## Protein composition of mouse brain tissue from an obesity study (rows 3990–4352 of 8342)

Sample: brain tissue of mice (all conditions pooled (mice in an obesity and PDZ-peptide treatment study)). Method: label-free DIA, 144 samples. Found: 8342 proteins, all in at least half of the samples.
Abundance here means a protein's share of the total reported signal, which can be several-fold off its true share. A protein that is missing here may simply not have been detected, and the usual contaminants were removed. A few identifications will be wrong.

Gene	Accession	Protein name	Share (ppm)
Pir	Q9D711	Pirin	13
Sardh	Q99LB7	Sarcosine dehydrogenase, mitochondrial	13
Mrpl24	Q9CQ06	Large ribosomal subunit protein uL24m	13
Paox	Q8C0L6	Peroxisomal N(1)-acetyl-spermine/spermidine oxidase	13
Sec61a2	Q9JLR1	Protein transport protein Sec61 subunit alpha isoform 2	13
Abca2	A2AJ26	ATP-binding cassette sub-family A member 2	13
Ei24	Q61070	Etoposide-induced protein 2.4	13
Ccdc51	Q3URS9	Mitochondrial potassium channel	13
Necab1	Q8BG18	N-terminal EF-hand calcium-binding protein 1	13
Fam171a2	A2A699	Protein FAM171A2	13
Lrfn2	Q80TG9	Leucine-rich repeat and fibronectin type-III domain-containing protein 2	13
Slc9a6	A1L3P4	Sodium/hydrogen exchanger 6	13
Exosc5	Q9CRA8	Exosome complex component RRP46	13
Gskip	Q8BGR8	GSK3B-interacting protein	13
Smarca2	Q6DIC0	SWI/SNF-related matrix-associated actin-dependent regulator of chromatin subfamily A member 2	13
Fhl2	O70433	Four and a half LIM domains protein 2	13
Rb1cc1	Q9ESK9	RB1-inducible coiled-coil protein 1	13
Rftn1	Q6A0D4	Raftlin	13
Naa20	P61600	N-alpha-acetyltransferase 20	13
Appl2	Q8K3G9	DCC-interacting protein 13-beta	13
Fdx1	P46656	Adrenodoxin, mitochondrial	13
Samhd1	Q60710	Deoxynucleoside triphosphate triphosphohydrolase SAMHD1	13
Phkg1	P07934	Phosphorylase b kinase gamma catalytic chain, skeletal muscle/heart isoform	13
Tigar	Q8BZA9	Fructose-2,6-bisphosphatase TIGAR	13
Lpgat1	Q91YX5	Acyl-CoA:lysophosphatidylglycerol acyltransferase 1	13
Fam210a	Q8BGY7	Protein FAM210A	13
Mrpl21	Q9D1N9	Large ribosomal subunit protein bL21m	13
Pdlim4	P70271	PDZ and LIM domain protein 4	13
Ift22	Q9DAI2	Intraflagellar transport protein 22 homolog	13
Fads6	Q80UG1	Fatty acid desaturase 6	13
Pcdh17	E9PXF0	Protocadherin 17	13
Ctsf	Q9R013	Cathepsin F	13
Nell2	Q61220	Protein kinase C-binding protein NELL2	13
Mrps30	Q9D0G0	Large ribosomal subunit protein mL65	13
Sidt1	E9Q247	SID1 transmembrane family, member 1	13
Tmem63b	Q3TWI9	Mechanosensitive cation channel TMEM63B	13
Slc6a5	B2RQX9	Transporter	13
Unc13c	Q8K0T7	Protein unc-13 homolog C	13
Fbxo7	Q3U7U3	F-box only protein 7	13
Sh2b1	Q91ZM2	SH2B adapter protein 1	13
Sdhaf2	Q8C6I2	Succinate dehydrogenase assembly factor 2, mitochondrial	13
Trappc11	B2RXC1	Trafficking protein particle complex subunit 11	13
Ubac1	Q8VDI7	Ubiquitin-associated domain-containing protein 1	13
Taf15	Q8BQ46	TAF15 RNA polymerase II, TATA box binding protein (TBP)-associated factor	13
Cpped1	Q8BFS6	Serine/threonine-protein phosphatase CPPED1	13
Slc20a1	Q61609	Sodium-dependent phosphate transporter 1	13
Whrn	Q80VW5	Whirlin	13
Creb1	Q01147	Cyclic AMP-responsive element-binding protein 1	13
Dtx3	D3YV13	E3 ubiquitin-protein ligase	13
Smu1	Q3UKJ7	WD40 repeat-containing protein SMU1	13
Epha3	P29319	Ephrin type-A receptor 3	13
Entpd3	Q8BFW6	Ectonucleoside triphosphate diphosphohydrolase 3	13
Ca8	P28651	Carbonic anhydrase-related protein	13
Tmed8	Q3UHI4	Protein TMED8	13
Cd2bp2	Q9CWK3	CD2 antigen cytoplasmic tail-binding protein 2	13
Stx8	O88983	Syntaxin-8	13
Mars2	Q499X9	Methionine--tRNA ligase, mitochondrial	13
Slc25a13	Q9QXX4	Electrogenic aspartate/glutamate antiporter SLC25A13, mitochondrial	12
Fam171a1	A2ATK9	Family with sequence similarity 171, member A1	12
Kidins220	A0A1Y7VME9	Kinase D-interacting substrate of 220 kDa	12
Ptdss1	Q99LH2	Phosphatidylserine synthase 1	12
Ndufaf7	Q9CWG8	Protein arginine methyltransferase NDUFAF7, mitochondrial	12
Gpld1	Q8VCU2	Phosphatidylinositol-glycan-specific phospholipase D	12
Chm	Q9QXG2	Rab proteins geranylgeranyltransferase component A 1	12
Arl6	O88848	ADP-ribosylation factor-like protein 6	12
Wasf2	Q8BH43	Actin-binding protein WASF2	12
Ppp4c	P97470	Serine/threonine-protein phosphatase 4 catalytic subunit	12
Gng8	P63078	Guanine nucleotide-binding protein G(I)/G(S)/G(O) subunit gamma-8	12
Rpa1	Q8VEE4	Replication protein A 70 kDa DNA-binding subunit	12
Galnt16	Q9JJ61	Polypeptide N-acetylgalactosaminyltransferase 16	12
Gjb6	P70689	Gap junction beta-6 protein	12
Alg5	Q9DB25	Dolichyl-phosphate beta-glucosyltransferase	12
Prss3b	Q9CPN9	trypsin	12
Ntaq1	Q80WB5	Protein N-terminal glutamine amidohydrolase	12
Ythdf3	Q8BYK6	YTH domain-containing family protein 3	12
Tcf25	Q8R3L2	Ribosome quality control complex subunit TCF25	12
Nkiras1	Q8CEC5	NF-kappa-B inhibitor-interacting Ras-like protein 1	12
Rars2	Q3U186	Probable arginine--tRNA ligase, mitochondrial	12
Camk2n2	Q78WH7	Calcium/calmodulin-dependent protein kinase II inhibitor 2	12
Fkbp15	Q6P9Q6	FK506-binding protein 15	12
Nanp	Q9CPT3	N-acylneuraminate-9-phosphatase	12
Stag3	O70576	Cohesin subunit SA-3	12
Rps6ka3	P18654	Ribosomal protein S6 kinase alpha-3	12
Mtss1	Q8R1S4	Protein MTSS 1	12
Clcn6	O35454	H(+)/Cl(-) exchange transporter 6	12
Hrg	Q9ESB3	Histidine-rich glycoprotein	12
Tmem47	Q9JJG6	Transmembrane protein 47	12
Gfpt1	P47856	Glutamine--fructose-6-phosphate aminotransferase [isomerizing] 1	12
Becn1	O88597	Beclin-1	12
Emc10	Q3TAS6	ER membrane protein complex subunit 10	12
Nacc1	Q7TSZ8	Nucleus accumbens-associated protein 1	12
Zdhhc17	Q80TN5	Palmitoyltransferase ZDHHC17	12
Asb6	Q91ZU1	Ankyrin repeat and SOCS box protein 6	12
Ube2f	Q9CY34	NEDD8-conjugating enzyme UBE2F	12
Gabrg1	Q9R0Y8	Gamma-aminobutyric acid receptor subunit gamma-1	12
Xrn2	Q9DBR1	5'-3' exoribonuclease 2	12
Cdh10	P70408	Cadherin-10	12
Micall1	Q8BGT6	MICAL-like protein 1	12
Arhgap12	Q8C0D4	Rho GTPase-activating protein 12	12
Slc22a4	Q9Z306	Solute carrier family 22 member 4	12
Tra2a	Q6PFR5	Transformer-2 protein homolog alpha	12
Ip6k1	Q6PD10	Inositol hexakisphosphate kinase 1	12
Cpne2	P59108	Copine-2	12
Erlin1	Q91X78	Erlin-1	12
Spire2	Q8K1S6	Protein spire homolog 2	12
Prrc1	Q3UPH1	Protein PRRC1	12
Pcsk2	P21661	Neuroendocrine convertase 2	12
Scrn2	Q8VCA8	Secernin-2	12
Ddrgk1	Q80WW9	DDRGK domain-containing protein 1	12
Commd9	Q8K2Q0	COMM domain-containing protein 9	12
Npepl1	Q6NSR8	Probable aminopeptidase NPEPL1	12
Tmem167a	Q9CR64	Protein kish-A	12
Dnajb12	Q9QYI4	DnaJ homolog subfamily B member 12	12
Apon	G3X9D6	Apolipoprotein N	12
Sec23b	Q9D662	Protein transport protein Sec23B	12
Frmd8	Q3UFK8	FERM domain-containing protein 8	12
Smim12	Q78RX3	Small integral membrane protein 12	12
Ddhd2	Q80Y98	Triacylglycerol hydrolase DDHD2	12
Rlbp1	Q9Z275	Retinaldehyde-binding protein 1	12
Cdk5rap3	Q99LM2	CDK5 regulatory subunit-associated protein 3	12
Tcof1	O08784	Treacle protein	12
Mark4	Q8CIP4	MAP/microtubule affinity-regulating kinase 4	12
Nsun2	Q1HFZ0	RNA cytosine C(5)-methyltransferase NSUN2	12
Gdpgp1	Q3TLS3	GDP-D-glucose phosphorylase 1	12
Osgep	A0A0R4J1Y3	N(6)-L-threonylcarbamoyladenine synthase	12
Upf2	A2AT37	Regulator of nonsense transcripts 2	12
Akt2	Q60823	RAC-beta serine/threonine-protein kinase	12
Tomm22	Q9CPQ3	Mitochondrial import receptor subunit TOM22 homolog	12
Fbln5	Q9WVH9	Fibulin-5	12
Srrm1	Q52KI8	Serine/arginine repetitive matrix protein 1	12
Vps41	Q5KU39	Vacuolar protein sorting-associated protein 41 homolog	12
Sec62	Q8BU14	Translocation protein SEC62	12
Cep76	Q0VEJ0	Centrosomal protein of 76 kDa	12
Cdk9	Q99J95	Cyclin-dependent kinase 9	12
Mrps26	Q80ZS3	Small ribosomal subunit protein mS26	12
Thumpd3	P97770	tRNA (guanine(6)-N(2))-methyltransferase THUMP3	12
Larp7	Q05CL8	La-related protein 7	12
Uqcc1	Q9CWU6	Ubiquinol-cytochrome c reductase complex assembly factor 1	12
Vtn	P29788	Vitronectin	12
Gal	P47212	Galanin peptides	12
Tab1	Q8CF89	TGF-beta-activated kinase 1 and MAP3K7-binding protein 1	12
Pdcl	Q9DBX2	Phosducin-like protein	12
Rpa2	Q62193	Replication protein A 32 kDa subunit	12
Dcun1d3	Q8K0V2	DCN1-like protein 3	12
Ate1	Q9Z2A5	Arginyl-tRNA--protein transferase 1	12
Nacad	Q5SWP3	NAC-alpha domain-containing protein 1	12
Nbas	E9Q411	Neuroblastoma amplified sequence	12
Mturn	Q8CGA4	Maturin	12
Sdc2	P43407	Syndecan-2	12
Metap1	Q8BP48	Methionine aminopeptidase 1	12
Tapt1	Q4VBD2	Transmembrane anterior posterior transformation protein 1	12
Faim2	Q8K097	Protein lifeguard 2	12
Strbp	Q91WM1	Spermatid perinuclear RNA-binding protein	12
Odr4	Q4PJX1	Protein odr-4 homolog	12
Irf3	P70671	Interferon regulatory factor 3	12
Bnip3	O55003	BCL2/adenovirus E1B 19 kDa protein-interacting protein 3	12
Cbl	P22682	E3 ubiquitin-protein ligase CBL	12
Spcs1	A0A2I3BRW0	Signal peptidase complex subunit 1	12
Cyth1	Q9QX11	Cytohesin-1	12
Tmem70	Q921N7	Transmembrane protein 70, mitochondrial	12
Fryl	F8VQ05	FRY like transcription coactivator	12
Fam210b	Q9D8B6	Protein FAM210B, mitochondrial	12
Kif3b	Q61771	Kinesin-like protein KIF3B	12
Scfd2	Q8BTY8	Sec1 family domain-containing protein 2	12
Rab30	Q923S9	Ras-related protein Rab-30	12
Spag7	Q7TNE3	Sperm-associated antigen 7	12
Kcnip3	Q9QXT8	Calsenilin	12
Osbpl9	A2A8Z1	Oxysterol-binding protein-related protein 9	12
Atg12	Q9CQY1	Ubiquitin-like protein ATG12	12
Smim8	Q9CQQ0	Small integral membrane protein 8	12
Mrps21	P58059	Small ribosomal subunit protein bS21m	12
Strip2	Q8C9H6	Striatin-interacting proteins 2	12
Slc2a6	Q3UDF0	Solute carrier family 2, facilitated glucose transporter member 6	12
Gstt2	Q61133	Glutathione S-transferase theta-2	12
Mia2	E9PY90	MIA SH3 domain ER export factor 2	12
Yme1l1	O88967	ATP-dependent zinc metalloprotease YME1L1	12
Syt13	Q9EQT6	Synaptotagmin-13	12
Tmem205	Q91XE8	Transmembrane protein 205	12
Vldlr	P98156	Very low-density lipoprotein receptor	12
Flywch1	Q8CI03	FLYWCH-type zinc finger-containing protein 1	12
Nipa1	Q8BHK1	Magnesium transporter NIPA1	12
Lrsam1	Q80ZI6	E3 ubiquitin-protein ligase LRSAM1	12
Gpr162	Q3UN16	Probable G-protein coupled receptor 162	12
Irgm1	Q60766	Immunity-related GTPase family M protein 1	12
F2	P19221	Prothrombin	12
Ilkap	Q8R0F6	Integrin-linked kinase-associated serine/threonine phosphatase 2C	12
Dennd11	Q3UHG7	DENN domain-containing protein 11	12
Uap1	Q91YN5	UDP-N-acetylhexosamine pyrophosphorylase	12
Aig1	Q9D8B1	Androgen-induced gene 1 protein	12
Pde12	Q3TIU4	2',5'-phosphodiesterase 12	12
Ccdc43	Q9CR29	Coiled-coil domain-containing protein 43	12
Ubxn2b	Q0KL01	UBX domain-containing protein 2B	12
Phactr3	Q8BYK5	Phosphatase and actin regulator 3	12
Polr2e	Q80UW8	DNA-directed RNA polymerases I, II, and III subunit RPABC1	12
Cast	P51125	Calpastatin	12
Trpm3	J9S314	Transient receptor potential cation channel subfamily M member 3	12
Adgra1	Q8C4G9	Adhesion G protein-coupled receptor A1	12
Grm4	Q68EF4	Metabotropic glutamate receptor 4	12
Ncbp2	Q9CQ49	Nuclear cap-binding protein subunit 2	12
Acy3	Q91XE4	N-acyl-aromatic-L-amino acid amidohydrolase (carboxylate-forming)	12
Smpd2	O70572	Sphingomyelin phosphodiesterase 2	12
Nwd2	Q6P5U7	NACHT and WD repeat domain-containing protein 2	12
Enpp2	Q9R1E6	Autotaxin	12
Mtnd5	P03921	NADH-ubiquinone oxidoreductase chain 5	11
Hhatl	Q9D1G3	Protein-cysteine N-palmitoyltransferase HHAT-like protein	11
Sphk2	Q9JIA7	Sphingosine kinase 2	11
Creld1	Q91XD7	Protein disulfide isomerase Creld1	11
Fam3c	Q91VU0	Protein FAM3C	11
B630019K06Rik	Q7TNS5	RIKEN cDNA B630019K06 gene	11
Jpt2	Q6PGH2	Jupiter microtubule associated homolog 2	11
Letmd1	Q924L1	LETM1 domain-containing protein 1	11
Stard3nl	A0A1Y7VJA7	STARD3 N-terminal like	11
Scyl1	Q9EQC5	N-terminal kinase-like protein	11
Fn1	A0A087WR50	Fibronectin	11
Pigk	Q9CXY9	GPI-anchor transamidase	11
Csnk1g2	Q8BVP5	Casein kinase I isoform gamma-2	11
Sos2	Q02384	Son of sevenless homolog 2	11
Rbm10	Q99KG3	RNA-binding protein 10	11
Carmil1	Q6EDY6	F-actin-uncapping protein LRRC16A	11
Usp32	F8VPZ3	Ubiquitin carboxyl-terminal hydrolase 32	11
Retreg2	Q6NS82	Reticulophagy regulator 2	11
Casp3	P70677	Caspase-3	11
H2-D1	P01899	H-2 class I histocompatibility antigen, D-B alpha chain	11
Mief1	Q8BGV8	Mitochondrial dynamics protein MID51	11
Eif5b	Q05D44	Eukaryotic translation initiation factor 5B	11
Babam2	Q8K3W0	BRISC and BRCA1-A complex member 2	11
Sec16a	E9QAT4	Protein transport protein Sec16A	11
Myo1f	G3V011	Myosin IF	11
Vars2	Q3U2A8	Valine--tRNA ligase, mitochondrial	11
Tubgcp2	Q921G8	Gamma-tubulin complex component 2	11
Fam98c	E9PYD1	Family with sequence similarity 98, member C	11
Mpdz	Q8VBX6	Multiple PDZ domain protein	11
Bzw2	Q91VK1	eIF5-mimic protein 1	11
Ssbp3	Q9D032	Single-stranded DNA-binding protein 3	11
Arpp21	E9Q4A0	Cyclic AMP-regulated phosphoprotein, 21	11
Pcdhgc3	Q91XX1	Protocadherin gamma-C3	11
Ccm2	Q8K2Y9	Cerebral cavernous malformations protein 2 homolog	11
Arl2bp	Q9D385	ADP-ribosylation factor-like protein 2-binding protein	11
Ube2a	Q9Z255	Ubiquitin-conjugating enzyme E2 A	11
Fnbp1l	Q8K012	Formin-binding protein 1-like	11
Dusp28	Q8BTR5	Dual specificity phosphatase 28	11
Usp39	Q3TIX9	Ubiquitin carboxyl-terminal hydrolase 39	11
Zyg11b	Q3UFS0	Protein zyg-11 homolog B	11
Arl10	Q9QXJ4	ADP-ribosylation factor-like protein 10	11
Il33	Q8BVZ5	Interleukin-33	11
Cnnm3	Q32NY4	Metal transporter CNNM3	11
Akt1s1	Q9D1F4	Proline-rich AKT1 substrate 1	11
Smg7	Q5RJH6	Nonsense-mediated mRNA decay factor SMG7	11
Grin2d	Q03391	Glutamate receptor ionotropic, NMDA 2D	11
Rab28	Q99KL7	Ras-related protein Rab-28	11
Snapin	Q9Z266	SNARE-associated protein Snapin	11
Shisa6	Q3UH99	Protein shisa-6	11
Kpna6	O35345	Importin subunit alpha-7	11
Mrps7	Q80X85	Small ribosomal subunit protein uS7m	11
Taok2	Q6ZQ29	Serine/threonine-protein kinase TAO2	11
Git2	E9PVA6	GIT ArfGAP 2	11
Commd4	Q9CQ02	COMM domain-containing protein 4	11
Nars2	Q8BGV0	Asparaginyl-tRNA synthetase	11
Gatb	Q99JT1	Glutamyl-tRNA(Gln) amidotransferase subunit B, mitochondrial	11
Nfia	Q02780	Nuclear factor 1 A-type	11
Rabl2	E9Q9D5	Rab-like protein 2A	11
Golm2	Q6P2L7	Protein GOLM2	11
Fcho2	Q3UQN2	F-BAR domain only protein 2	11
Trappc10	Q3TLI0	Trafficking protein particle complex subunit 10	11
Dgkb	Q6NS52	Diacylglycerol kinase beta	11
Bid	P70444	BH3-interacting domain death agonist	11
Gatm	Q9D964	Glycine amidinotransferase, mitochondrial	11
Faf2	Q3TDN2	FAS-associated factor 2	11
Naa30	Q8CES0	N-alpha-acetyltransferase 30	11
Myl11	P97457	Myosin regulatory light chain 11	11
Lrfn1	Q2WF71	Leucine-rich repeat and fibronectin type III domain-containing protein 1	11
Slu7	Q8BHJ9	Pre-mRNA-splicing factor SLU7	11
Zbtb8os	Q505B7	Protein archease	11
Myh7	Q91Z83	Myosin-7	11
Kcnj6	A0A338P6L0	G protein-activated inward rectifier potassium channel 2	11
Nsdhl	Q9R1J0	Sterol-4-alpha-carboxylate 3-dehydrogenase, decarboxylating	11
Ttpal	Q9D3D0	Alpha-tocopherol transfer protein-like	11
Znfx1	Q8R151	NFX1-type zinc finger-containing protein 1	11
Mtmr6	Q8VE11	Phosphatidylinositol-3,5-bisphosphate 3-phosphatase MTMR6	11
Dnal1	Q05A62	Dynein axonemal light chain 1	11
Nup133	Q8R0G9	Nuclear pore complex protein Nup133	11
Grb10	Q60760	Growth factor receptor-bound protein 10	11
Dmxl1	Q6PNC0	DmX-like protein 1	11
Itih4	A6X935	Inter alpha-trypsin inhibitor, heavy chain 4	11
Mrps6	P58064	Small ribosomal subunit protein bS6m	11
Doc2b	P70169	Double C2-like domain-containing protein beta	11
Rrm2b	Q6PEE3	Ribonucleoside-diphosphate reductase subunit M2 B	11
Spock2	Q9ER58	Testican-2	11
Lrrc8c	Q8R502	Volume-regulated anion channel subunit LRRC8C	11
Ctss	O70370	Cathepsin S	11
Clstn2	Q9ER65	Calsyntenin-2	11
Macrod2	Q3UYG8	ADP-ribose glycohydrolase MACROD2	11
H2-Q10	P01898	H-2 class I histocompatibility antigen, Q10 alpha chain	11
Amigo1	Q80ZD8	Amphoterin-induced protein 1	11
Dock10	Q8BZN6	Dedicator of cytokinesis protein 10	11
Chn1	Q91V57	N-chimaerin	11
Skic2	Q6NZR5	Superkiller complex protein 2	11
U2af1	Q9D883	Splicing factor U2AF 35 kDa subunit	11
Ube4b	Q9ES00	Ubiquitin conjugation factor E4 B	11
Snrnp40	Q6PE01	U5 small nuclear ribonucleoprotein 40 kDa protein	11
Gid8	Q9D7M1	Glucose-induced degradation protein 8 homolog	11
Gfus	P23591	GDP-L-fucose synthase	11
Kbtbd2	G3X9X1	Kelch repeat and BTB domain-containing protein 2	11
Cntn4	Q69Z26	Contactin-4	11
Tnfrsf21	Q9EPU5	Tumor necrosis factor receptor superfamily member 21	11
Ubxn4	A0A0R4J078	UBX domain-containing protein 4	11
Ppp1r16b	Q8VHQ3	Protein phosphatase 1 regulatory inhibitor subunit 16B	11
Camk2n1	Q6QWF9	Calcium/calmodulin-dependent protein kinase II inhibitor 1	11
Sec13	Q9D1M0	Protein SEC13 homolog	11
Pacsin3	Q99JB8	Protein kinase C and casein kinase II substrate protein 3	11
Spta1	P08032	Spectrin alpha chain, erythrocytic 1	11
Lrtm2	Q8BGX3	Leucine-rich repeat and transmembrane domain-containing protein 2	11
Stau1	A2A5R8	Double-stranded RNA-binding protein Staufen homolog 1	11
Ppig	A2AR02	Peptidyl-prolyl cis-trans isomerase G	11
Lig1	P37913	DNA ligase 1	11
Qrsl1	Q9CZN8	Glutamyl-tRNA(Gln) amidotransferase subunit A, mitochondrial	11
Ptprj	Q64455	Receptor-type tyrosine-protein phosphatase eta	11
Golga2	Q921M4	Golgin subfamily A member 2	11
Slc39a7	Q31125	Zinc transporter SLC39A7	11
Epha4	Q03137	Ephrin type-A receptor 4	11
Gale	Q8R059	UDP-glucose 4-epimerase	11
Ttl	P38585	Tubulin--tyrosine ligase	11
Hk2	O08528	Hexokinase-2	11
Kiaa0319l	Q8K135	Dyslexia-associated protein KIAA0319-like protein	11
Ppip5k1	A2ARP1	Inositol hexakisphosphate and diphosphoinositol-pentakisphosphate kinase 1	11
Snrpf	P62307	Small nuclear ribonucleoprotein F	11
Rufy1	Q8BIJ7	RUN and FYVE domain-containing protein 1	11
Grk6	O70293	G protein-coupled receptor kinase 6	11
Mvk	Q9R008	Mevalonate kinase	11
Lrrc10b	G3XA50	Leucine rich repeat containing 10B	11
Mapk8	A6P3E4	Stress-activated protein kinase JNK	11
Mrpl44	Q9CY73	Large ribosomal subunit protein mL44	11
Hm13	Q9D8V0	Signal peptide peptidase	11
Myh1	Q5SX40	Myosin-1	11
Parva	Q9EPC1	Alpha-parvin	11
Gcat	O88986	2-amino-3-ketobutyrate coenzyme A ligase, mitochondrial	11
Gcsh	Q91WK5	Glycine cleavage system H protein, mitochondrial	11
Tubgcp3	P58854	Gamma-tubulin complex component 3	11
Igsf11	P0C673	Immunoglobulin superfamily member 11	11
Lingo3	Q6GQU6	Leucine-rich repeat and immunoglobulin-like domain-containing nogo receptor-interacting protein 3	11
Nemf	Q8CCP0	Ribosome quality control complex subunit NEMF	11
Rnf126	Q91YL2	E3 ubiquitin-protein ligase RNF126	11
Nudt18	Q3U2V3	8-oxo-dGDP phosphatase NUDT18	11
Mrpl54	Q9CPW3	Large ribosomal subunit protein mL54	11
Dym	Q8CHY3	Dymeclin	11
Pkig	O70139	cAMP-dependent protein kinase inhibitor gamma	11
Cd34	Q64314	Hematopoietic progenitor cell antigen CD34	11
Fcer1g	P20491	High affinity immunoglobulin epsilon receptor subunit gamma	11
Chd3	B1AR17	Chromodomain helicase DNA binding protein 3	11
Tmem50b	Q9D1X9	Transmembrane protein 50B	11
Chd4	Q6PDQ2	Chromodomain-helicase-DNA-binding protein 4	11
Spag1	Q80ZX8	Sperm-associated antigen 1	11
Ttbk1	Q6PCN3	Tau-tubulin kinase 1	11
Aif1l	Q9EQX4	Allograft inflammatory factor 1-like	11
Ophn1	Q99J31	Oligophrenin-1	11
Cnot3	Q8K0V4	CCR4-NOT transcription complex subunit 3	11
Spock1	Q6DIC9	Testican-1	11
Q8WUR0	Q8WUR0	Protein C19orf12 homolog	11
Snx32	Q80ZJ7	Sorting nexin-32	11
Nubpl	Q9CWD8	Iron-sulfur cluster transfer protein NUBPL	11
Astn1	Q61137	Astrotactin-1	11
Frs3	Q91WJ0	Fibroblast growth factor receptor substrate 3	11
Ubr3	Q5U430	E3 ubiquitin-protein ligase UBR3	11